Title: let-502 – Rho-associated protein kinase let-502, Caenorhabditis elegans

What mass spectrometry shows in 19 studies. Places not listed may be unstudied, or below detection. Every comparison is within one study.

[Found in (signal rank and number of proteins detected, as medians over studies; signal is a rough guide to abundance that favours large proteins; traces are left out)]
young adult — rank 1100 of 5200 (2 studies, 330 to 1800)
whole animal — rank 1400 of 5000 (3 studies, 700 to 1800)
whole organism — rank 1700 of 4500 (5 studies, 700 to 3000)
gravid adult — rank 1700 of 3400 (1 study)
embryo — rank 1300 of 1900 (1 study)
gonad — rank 1500 of 2500 (1 study)
whole body — rank 3100 of 5200 (5 studies, 1300 to 4300)
L4 larva — rank 3400 of 6000 (1 study)

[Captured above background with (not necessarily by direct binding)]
antiserum co-immunoprecipitations from lysate of mixed-stage Caenorhabditis elegans worms | Sip1 pull-down vs pre-immune serum control, at 37 °C | 2.5x (n=3)
antiserum co-immunoprecipitations from lysate of mixed-stage Caenorhabditis elegans worms | Hsp16.2 pull-down vs pre-immune serum control, at 37 °C | 2.7x (n=3)

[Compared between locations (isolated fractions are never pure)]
Caenorhabditis elegans | gonad vs intestine, tissue pooled from five worms | quantified only in gonad, 5 worms (n=4)